Title: oxaloacetate tautomerase (CAALFM_C114320CA) in Candida albicans

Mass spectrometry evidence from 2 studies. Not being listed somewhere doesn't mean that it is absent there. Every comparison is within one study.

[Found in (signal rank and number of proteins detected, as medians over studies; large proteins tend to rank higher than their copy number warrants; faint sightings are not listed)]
cultured cells — no. 920 of 4300 (1 study)

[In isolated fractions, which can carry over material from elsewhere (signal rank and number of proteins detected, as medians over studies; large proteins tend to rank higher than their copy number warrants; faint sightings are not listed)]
cultured cells, mitochondria — no. 490 of 2000 (1 study)

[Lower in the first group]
Candida albicans cells | gid5 deletion vs wild type | 1.6-fold (n=3)